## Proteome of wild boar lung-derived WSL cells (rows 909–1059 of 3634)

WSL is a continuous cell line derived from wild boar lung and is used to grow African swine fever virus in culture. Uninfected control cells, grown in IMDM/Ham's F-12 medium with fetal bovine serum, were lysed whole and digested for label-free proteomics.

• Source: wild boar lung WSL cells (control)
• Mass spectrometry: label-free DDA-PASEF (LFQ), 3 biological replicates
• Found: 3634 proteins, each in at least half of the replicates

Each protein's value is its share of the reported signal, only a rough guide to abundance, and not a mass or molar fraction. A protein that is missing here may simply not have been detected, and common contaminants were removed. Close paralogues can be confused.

909. ENSSSCP00000051484, ENSSSCG00000039021 LSM2 homolog U6 small nuclear RNA and mRNA degradation associated - VGNC Symbol VGNC:89873 — 0.021%
910. ENSSSCP00000047675, ENSSSCG00000011893 cytochrome c oxidase copper chaperone COX17 - VGNC Symbol VGNC:86921 — 0.021%
911. ENSSSCP00000021552, ENSSSCG00000030053 archain 1 - VGNC Symbol VGNC:85443 — 0.021%
912. ENSSSCP00000016018, ENSSSCG00000046892 ATP synthase membrane subunit g - NCBI gene (formerly Entrezgene) 396956 — 0.021%
913. ENSSSCP00000044965, ENSSSCG00000034151 arginyl aminopeptidase - VGNC Symbol VGNC:95469 — 0.021%
914. ENSSSCP00000039635, ENSSSCG00000010238 heteroous nuclear ribonucleoprotein H3 - VGNC Symbol VGNC:88922 — 0.021%
915. ENSSSCP00000061162, ENSSSCG00000000361 CD63 molecule - VGNC Symbol VGNC:86424 — 0.021%
916. ENSSSCP00000011017, ENSSSCG00000010331 annexin A11 - VGNC Symbol VGNC:85367 — 0.021%
917. ENSSSCP00000035455, ENSSSCG00000022790 sorting nexin 2 - VGNC Symbol VGNC:93312 — 0.021%
918. ENSSSCP00000055436, ENSSSCG00000017403 signal transducer and activator of transcription 3 - VGNC Symbol VGNC:93540 — 0.021%
919. ENSSSCP00000059557, ENSSSCG00000009733 golgin A3 - VGNC Symbol VGNC:88550 — 0.021%
920. ENSSSCP00000020162, ENSSSCG00000030369 tyrosyl-tRNA synthetase 1 - VGNC Symbol VGNC:98680 — 0.021%
921. ENSSSCP00000020650, ENSSSCG00000024990 mannose phosphate isomerase - VGNC Symbol VGNC:90324 — 0.021%
922. ENSSSCP00000023183, ENSSSCG00000024119 galactosidase beta 1 - VGNC Symbol VGNC:88475 — 0.021%
923. ENSSSCP00000010673, ENSSSCG00000032165 ATP synthase membrane subunit k - VGNC Symbol VGNC:85657 — 0.021%, found in 2 of 3
924. ENSSSCP00000008677, ENSSSCG00000008127 small nuclear ribonucleoprotein U5 subunit 200 - HGNC:30859 — 0.021%
925. ENSSSCP00000034039, ENSSSCG00000032498 isocitrate dehydrogenase (NAD(+)) 3 catalytic subunit alpha - HGNC:5384 — 0.021%
926. ENSSSCP00000001885, ENSSSCG00000030197 CD2 associated protein - VGNC Symbol VGNC:86406 — 0.021%
927. ENSSSCP00000066282, ENSSSCG00000006777 ras homolog family member C - VGNC Symbol VGNC:98846 — 0.021%
928. ENSSSCP00000037854, ENSSSCG00000040184 LIM domain 7 - VGNC Symbol VGNC:89767 — 0.021%
929. ENSSSCP00000039871, ENSSSCG00000017198 acyl-CoA oxidase 1 - VGNC Symbol VGNC:85020 — 0.021%
930. ENSSSCP00000066232, ENSSSCG00000009967 phosphatidylinositol transfer protein beta - HGNC:9002 — 0.021%
931. ENSSSCP00000060077, ENSSSCG00000018051 COP9 signalosome subunit 3 - VGNC Symbol VGNC:86900 — 0.021%
932. ENSSSCP00000039905, ENSSSCG00000002907 COX6B protein - NCBI gene (formerly Entrezgene) 100038022 — 0.021%
933. ENSSSCP00000000123, ENSSSCG00000000119 eukaryotic translation initiation factor 3 subunit L - VGNC Symbol VGNC:87623 — 0.021%
934. GOT1, Aspartate aminotransferase, cytoplasmic — 0.021%
935. ENSSSCP00000038343, ENSSSCG00000017754 galectin 9 - NCBI gene (formerly Entrezgene) 396972 — 0.021%
936. ENSSSCP00000057826, ENSSSCG00000038914 SEC61 translocon subunit beta - VGNC Symbol VGNC:92683 — 0.021%
937. ENSSSCP00000034565, ENSSSCG00000015872 glycerol-3-phosphate dehydrogenase 2 - VGNC Symbol VGNC:96330 — 0.021%
938. ENSSSCP00000014276, ENSSSCG00000013427 cold inducible RNA binding protein - NCBI gene (formerly Entrezgene) 100522851 — 0.021%
939. ENSSSCP00000063578, ENSSSCG00000012117 phosphoribosyl pyrophosphate synthetase 2 - NCBI gene (formerly Entrezgene) 100510993 — 0.021%
940. ENSSSCP00000065634, ENSSSCG00000000870 ADP ribosylation factor like GTPase 1 - VGNC Symbol VGNC:85513 — 0.02%
941. ENSSSCP00000044440, ENSSSCG00000015273 ATPase plasma membrane Ca2+ transporting 4 - VGNC Symbol VGNC:85651 — 0.02%
942. ENSSSCP00000020994, ENSSSCG00000028694 ATPase H+ transporting V1 subunit B2 - VGNC Symbol VGNC:85671 — 0.02%
943. ENSSSCP00000012383, ENSSSCG00000011620 RuvB like AAA ATPase 1 - VGNC Symbol VGNC:92521 — 0.02%
944. SAT2, Thialysine N-epsilon-acetyltransferase — 0.02%
945. ENSSSCP00000070202, ENSSSCG00000016094 basic leucine zipper and W2 domains 1 - VGNC Symbol VGNC:95885 — 0.02%
946. ENSSSCP00000006446, ENSSSCG00000006033 eukaryotic translation initiation factor 3 subunit E - VGNC Symbol VGNC:87617 — 0.02%
947. ENSSSCP00000020667, ENSSSCG00000029790 prenylcysteine oxidase 1 - VGNC Symbol VGNC:91235 — 0.02%
948. DAD1, Dolichyl-diphosphooligosaccharide--protein glycosyltransferase subunit DAD1 — 0.02%
949. ENSSSCP00000064221, ENSSSCG00000003867 thioredoxin domain containing 12 - VGNC Symbol VGNC:94604 — 0.02%
950. ENSSSCP00000007744, ENSSSCG00000007272 charged multivesicular body protein 4B - HGNC:16171 — 0.02%
951. ENSSSCP00000065991, ENSSSCG00000038800 poly(U) binding splicing factor 60 - VGNC Symbol VGNC:98841 — 0.02%
952. ENSSSCP00000073291, ENSSSCG00000003253 myeloid associated differentiation marker - VGNC Symbol VGNC:98508 — 0.02%
953. ENSSSCP00000072024, ENSSSCG00000011572 SEC13 homolog nuclear pore and COPII coat complex component - VGNC Symbol VGNC:92668 — 0.02%
954. CFL2, Cofilin-2 — 0.02%
955. ENSSSCP00000002115, ENSSSCG00000001934 SEC23 homolog A COPII coat complex component - VGNC Symbol VGNC:98307 — 0.02%
956. ENSSSCP00000063302, ENSSSCG00000004478 myosin VI - VGNC Symbol VGNC:103137 — 0.02%
957. ENSSSCP00000012823, ENSSSCG00000012042 ATP synthase peripheral stalk subunit OSCP - NCBI gene (formerly Entrezgene) 733678 — 0.02%
958. ENSSSCP00000033807, ENSSSCG00000039338 SGT1 homolog MIS12 kinetochore complex assembly cochaperone - VGNC Symbol VGNC:93611 — 0.02%
959. ENSSSCP00000054684, ENSSSCG00000037979 of 2 Hsap:PTGES3L-AARSD1 readthrough - HGNC:43946 — 0.02%
960. ENSSSCP00000067215, ENSSSCG00000013030 peroxiredoxin 5 - VGNC Symbol VGNC:91784 — 0.02%
961. ENSSSCP00000033104, ENSSSCG00000037508 gelsolin - HGNC:4620 — 0.02%
962. ENSSSCP00000019638, ENSSSCG00000003964 peptidylprolyl isomerase H - VGNC Symbol VGNC:98215 — 0.02%
963. ENSSSCP00000055114, ENSSSCG00000034709 of 1 Hsap:eukaryotic translation initiation factor 5 - HGNC:3299 — 0.02%
964. ENSSSCP00000031592, ENSSSCG00000036317 vasodilator stimulated phosphoprotein - VGNC Symbol VGNC:94804 — 0.02%
965. ENSSSCP00000009773, ENSSSCG00000009164 CDGSH iron sulfur domain 2 - VGNC Symbol VGNC:86707 — 0.02%
966. ENSSSCP00000046390, ENSSSCG00000031169 descr. not available — 0.02%
967. ENSSSCP00000063028, ENSSSCG00000004432 histone deacetylase 2 - VGNC Symbol VGNC:88813 — 0.02%
968. ENSSSCP00000068783, ENSSSCG00000033733 of 1 Hsap:high mobility group nucleosome binding domain 1 - HGNC:4984 — 0.02%
969. ENSSSCP00000050492, ENSSSCG00000021005 ubiquilin 1 - VGNC Symbol VGNC:95560 — 0.02%
970. ENSSSCP00000018721, ENSSSCG00000017667 peptidyl-tRNA hydrolase 2 - VGNC Symbol VGNC:91998 — 0.02%
971. ENSSSCP00000025601, ENSSSCG00000021210 heat shock protein nuclear import factor hikeshi - VGNC Symbol VGNC:88883 — 0.02%
972. ENSSSCP00000022034, ENSSSCG00000020666 EH domain containing 4 - VGNC Symbol VGNC:87598 — 0.02%
973. ENSSSCP00000009266, ENSSSCG00000008692 adducin 1 - VGNC Symbol VGNC:85116 — 0.02%
974. ENSSSCP00000011573, ENSSSCG00000010855 of 2 Hsap:pyrroline-5-carboxylate reductase 2 - HGNC:30262 — 0.02%
975. ENSSSCP00000043068, ENSSSCG00000039191 chromobox 5 - VGNC Symbol VGNC:86232 — 0.02%
976. ENSSSCP00000002608, ENSSSCG00000002406 activator of HSP90 ATPase activity 1 - VGNC Symbol VGNC:85194 — 0.02%
977. ENSSSCP00000015489, ENSSSCG00000014559 proteasome 26S subunit non-ATPase 13 - VGNC Symbol VGNC:91921 — 0.02%
978. ENSSSCP00000031892, ENSSSCG00000003485 regulator of chromosome condensation 2 - VGNC Symbol VGNC:98547 — 0.02%
979. ENSSSCP00000024773, ENSSSCG00000024437 adaptor related protein complex 2 subunit mu 1 - VGNC Symbol VGNC:85386 — 0.02%
980. ENSSSCP00000022159, ENSSSCG00000027778 of 1 Hsap:glyoxalase I - HGNC:4323 — 0.02%
981. ACTR1A, Alpha-centractin — 0.02%
982. ENSSSCP00000070444, ENSSSCG00000017707 TATA-box binding protein associated factor 15 - VGNC Symbol VGNC:93711 — 0.02%
983. ENSSSCP00000066687, ENSSSCG00000014881 chloride nucleotide-sensitive channel 1A - VGNC Symbol VGNC:86773 — 0.02%
984. ENSSSCP00000051271, ENSSSCG00000010826 mitochondrial amidoxime reducing component 2 - HGNC:26064 — 0.019%
985. ENSSSCP00000017578, ENSSSCG00000016593 ADP ribosylation factor 5 - VGNC Symbol VGNC:85447 — 0.019%
986. ENSSSCP00000073312, ENSSSCG00000005507 proteasome 26S subunit non-ATPase 5 - VGNC Symbol VGNC:91923 — 0.019%
987. ENSSSCP00000058218, ENSSSCG00000038950 valyl-tRNA synthetase 1 - VGNC Symbol VGNC:94800 — 0.019%
988. ENSSSCP00000064066, ENSSSCG00000003491 aldo-keto reductase family 7 member A2 - NCBI gene (formerly Entrezgene) 100511331 — 0.019%
989. ENSSSCP00000049220, ENSSSCG00000017406 signal transducer and activator of transcription 5B - NCBI gene (formerly Entrezgene) 397340 — 0.019%
990. ESD, S-formylglutathione hydrolase — 0.019%
991. ENSSSCP00000022646, ENSSSCG00000022900 SPT16 homolog facilitates chromatin remodeling subunit - VGNC Symbol VGNC:93622 — 0.019%
992. ENSSSCP00000065891, ENSSSCG00000001022 signal sequence receptor subunit 1 - VGNC Symbol VGNC:93490 — 0.019%
993. ENSSSCP00000040638, ENSSSCG00000017420 2 3-cyclic nucleotide 3 phosphodiesterase - VGNC Symbol VGNC:86840 — 0.019%
994. ENSSSCP00000013928, ENSSSCG00000013094 damage specific DNA binding protein 1 - VGNC Symbol VGNC:87202 — 0.019%
995. ENSSSCP00000052037, ENSSSCG00000011769 FMR1 autosomal homolog 1 - HGNC:4023 — 0.019%
996. ENSSSCP00000051554, ENSSSCG00000032621 torsin 1A interacting protein 1 - VGNC Symbol VGNC:94317 — 0.019%
997. ENSSSCP00000033891, ENSSSCG00000000691 COP9 signalosome subunit 7A - VGNC Symbol VGNC:86902 — 0.019%
998. ENSSSCP00000021980, ENSSSCG00000027085 ubiquinol-cytochrome c reductase Rieske iron-sulfur polypeptide 1 - HGNC:12587 — 0.019%
999. ENSSSCP00000012569, ENSSSCG00000011798 DnaJ heat shock protein family (Hsp40) member B11 - NCBI gene (formerly Entrezgene) 100152894 — 0.019%
1000. ENSSSCP00000037131, ENSSSCG00000011942 CD47 molecule - NCBI gene (formerly Entrezgene) 397042 — 0.019%
1001. ENSSSCP00000050669, ENSSSCG00000032180 minichromosome maintenance complex component 7 - VGNC Symbol VGNC:90076 — 0.019%
1002. ENSSSCP00000005439, ENSSSCG00000005060 kinectin 1 - VGNC Symbol VGNC:89608 — 0.019%
1003. ENSSSCP00000016971, ENSSSCG00000016017 DnaJ heat shock protein family (Hsp40) member C10 - HGNC:24637 — 0.019%
1004. ENSSSCP00000015292, ENSSSCG00000014375 histidyl-tRNA synthetase 1 - VGNC Symbol VGNC:88785 — 0.019%
1005. ENSSSCP00000041371, ENSSSCG00000038465 VAMP associated protein A - VGNC Symbol VGNC:94799 — 0.019%
1006. ENSSSCP00000027746, ENSSSCG00000027294 CDV3 homolog - VGNC Symbol VGNC:86525 — 0.019%
1007. ENSSSCP00000019013, ENSSSCG00000017947 acyl-CoA dehydrogenase very long chain - VGNC Symbol VGNC:97864 — 0.019%
1008. ENSSSCP00000072812, ENSSSCG00000037077 serine hydroxymethyltransferase 2 - VGNC Symbol VGNC:92856 — 0.019%
1009. ENSSSCP00000020307, ENSSSCG00000030415 dipeptidyl peptidase 3 - VGNC Symbol VGNC:87420 — 0.019%
1010. ENSSSCP00000057150, ENSSSCG00000026710 calcium regulated heat stable protein 1 - VGNC Symbol VGNC:86190 — 0.019%
1011. ENSSSCP00000042463, ENSSSCG00000007203 of 2 Hsap:casein kinase 2 alpha 1 - HGNC:2457 — 0.019%
1012. ENSSSCP00000013856, ENSSSCG00000013029 tRNA methyltransferase subunit 11-2 - VGNC Symbol VGNC:94445 — 0.019%
1013. ENSSSCP00000046741, ENSSSCG00000005959 CYFIP related Rac1 interactor B - VGNC Symbol VGNC:97956 — 0.019%
1014. ENSSSCP00000072475, ENSSSCG00000001501 VPS52 subunit of GARP complex - VGNC Symbol VGNC:94860 — 0.019%
1015. ENSSSCP00000001634, ENSSSCG00000001505 prefoldin subunit 6 - NCBI gene (formerly Entrezgene) 100152995 — 0.019%
1016. ENSSSCP00000003097, ENSSSCG00000031169 descr. not available — 0.019%
1017. ENSSSCP00000005311, ENSSSCG00000004935 3-hydroxyacyl-CoA dehydratase 3 - VGNC Symbol VGNC:88767 — 0.019%
1018. ENSSSCP00000066751, ENSSSCG00000025248 phosphatidylinositol transfer protein alpha - VGNC Symbol VGNC:91464 — 0.019%
1019. ENSSSCP00000003361, ENSSSCG00000003105 solute carrier family 1 member 5 - VGNC Symbol VGNC:92967 — 0.019%
1020. ENSSSCP00000022764, ENSSSCG00000024168 aminoacyl tRNA synthetase complex interacting multifunctional protein 1 - VGNC Symbol VGNC:85202 — 0.019%
1021. ENSSSCP00000011384, ENSSSCG00000010685 TIA1 cytotoxic granule associated RNA binding protein like 1 - HGNC:11804 — 0.019%
1022. ENSSSCP00000066208, ENSSSCG00000016330 of 1 Hsap:LRR binding FLII interacting protein 1 - HGNC:6702 — 0.019%
1023. ENSSSCP00000039970, ENSSSCG00000023126 TAR DNA binding protein - VGNC Symbol VGNC:98624 — 0.019%
1024. DCTN2, Dynactin subunit 2 — 0.019%
1025. ENSSSCP00000032397, ENSSSCG00000002722 DEAD-box helicase 19B - HGNC:2742 — 0.019%
1026. ENSSSCP00000011258, ENSSSCG00000010568 nucleophosmin/nucleoplasmin 3 - VGNC Symbol VGNC:90854 — 0.019%
1027. ENSSSCP00000016352, ENSSSCG00000015422 peptidase mitochondrial processing subunit beta - VGNC Symbol VGNC:91592 — 0.019%
1028. ENSSSCP00000071714, ENSSSCG00000009594 serine palmitoyltransferase long chain base subunit 1 - VGNC Symbol VGNC:93439 — 0.019%
1029. ENSSSCP00000040592, ENSSSCG00000033161 heteroous nuclear ribonucleoprotein H2 - VGNC Symbol VGNC:88921 — 0.019%
1030. ENSSSCP00000061175, ENSSSCG00000031236 GLI pathosis related 2 - VGNC Symbol VGNC:98023 — 0.019%
1031. ENSSSCP00000051172, ENSSSCG00000040634 endoplasmic reticulum protein 44 - VGNC Symbol VGNC:87783 — 0.019%
1032. ENSSSCP00000014315, ENSSSCG00000013467 small glutamine rich tetratricopeptide repeat containing alpha - VGNC Symbol VGNC:92803 — 0.019%
1033. ENSSSCP00000012614, ENSSSCG00000011843 p21 (RAC1) activated kinase 2 - HGNC:8591 — 0.019%
1034. ENSSSCP00000054425, ENSSSCG00000005466 polypyrimidine tract binding protein 3 - VGNC Symbol VGNC:91938 — 0.019%
1035. ENSSSCP00000055099, ENSSSCG00000038826 NADH:ubiquinone oxidoreductase core subunit V2 - VGNC Symbol VGNC:98517 — 0.019%
1036. ENSSSCP00000072986, ENSSSCG00000040990 descr. not available — 0.019%
1037. ENSSSCP00000040744, ENSSSCG00000036695 insulin like growth factor 2 mRNA binding protein 3 - VGNC Symbol VGNC:89056 — 0.019%
1038. ENSSSCP00000066842, ENSSSCG00000009898 GCN1 activator of EIF2AK4 - VGNC Symbol VGNC:88390 — 0.018%
1039. ENSSSCP00000047138, ENSSSCG00000033144 YTH N6-methyladenosine RNA binding protein 3 - VGNC Symbol VGNC:95044 — 0.018%
1040. ENSSSCP00000069219, ENSSSCG00000010290 mitochondrial calcium uniporter - VGNC Symbol VGNC:90085 — 0.018%
1041. ENSSSCP00000045548, ENSSSCG00000004215 KIAA0408 - VGNC Symbol VGNC:89432 — 0.018%
1042. ENSSSCP00000041085, ENSSSCG00000039523 of 1 Hsap:fumarylacetoacetate hydrolase domain containing 2A - HGNC:24252 — 0.018%
1043. ENSSSCP00000070666, ENSSSCG00000029615 vesicle associated membrane protein 7 - VGNC Symbol VGNC:94796 — 0.018%
1044. ENSSSCP00000014004, ENSSSCG00000013174 catenin delta 1 - VGNC Symbol VGNC:87067 — 0.018%
1045. ENSSSCP00000041895, ENSSSCG00000023304 serine/arginine repetitive matrix 2 - VGNC Symbol VGNC:93468 — 0.018%
1046. ENSSSCP00000066659, ENSSSCG00000030049 heteroous nuclear ribonucleoprotein U like 1 - VGNC Symbol VGNC:88926 — 0.018%
1047. ENSSSCP00000051912, ENSSSCG00000013022 glycogen phosphorylase muscle associated - VGNC Symbol VGNC:92020 — 0.018%
1048. ENSSSCP00000040335, ENSSSCG00000009916 acyl-CoA dehydrogenase short chain - VGNC Symbol VGNC:97862 — 0.018%
1049. ENSSSCP00000017110, ENSSSCG00000016151 microtubule associated protein 2 - VGNC Symbol VGNC:96409 — 0.018%
1050. ENSSSCP00000011761, ENSSSCG00000011027 kinesin family member 5B - VGNC Symbol VGNC:96393 — 0.018%
1051. ENSSSCP00000020361, ENSSSCG00000015135 sortilin related receptor 1 - HGNC:11185 — 0.018%
1052. ENSSSCP00000025680, ENSSSCG00000021118 G1 to S phase transition 1 - VGNC Symbol VGNC:88724 — 0.018%
1053. ENSSSCP00000053239, ENSSSCG00000016613 aminoadipate-semialdehyde synthase - VGNC Symbol VGNC:84944 — 0.018%
1054. ENSSSCP00000016732, ENSSSCG00000015790 solute carrier family 25 member 4 - VGNC Symbol VGNC:95503 — 0.018%
1055. ENSSSCP00000042588, ENSSSCG00000015214 STT3 oligosaccharyltransferase complex catalytic subunit A - VGNC Symbol VGNC:93581 — 0.018%
1056. ENSSSCP00000026452, ENSSSCG00000028210 5 3-nucleotidase cytosolic - VGNC Symbol VGNC:90918 — 0.018%
1057. ENSSSCP00000005522, ENSSSCG00000005135 methylthioadenosine phosphorylase - VGNC Symbol VGNC:98142 — 0.018%
1058. ENSSSCP00000017895, ENSSSCG00000016887 integrin subunit alpha 2 - VGNC Symbol VGNC:89234 — 0.018%
1059. ENSSSCP00000051264, ENSSSCG00000039235 proteasome 26S subunit ATPase 4 - VGNC Symbol VGNC:91915 — 0.018%